== FBP2 Fructose-1,6-bisphosphatase isozyme 2, Bos taurus [Q2KJJ9] ==

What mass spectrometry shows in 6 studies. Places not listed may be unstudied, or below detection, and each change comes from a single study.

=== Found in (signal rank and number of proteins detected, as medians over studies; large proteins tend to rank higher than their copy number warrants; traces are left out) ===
• longissimus thoracis muscle: no. 88 of 600 (1 study)
• skeletal muscle: no. 110 of 580 (2 studies, 100 to 110)
• kidney: no. 500 of 5200 (1 study)
• rumen wall: no. 310 of 560 (1 study)
• submandibular gland: no. 2000 of 3100 (1 study)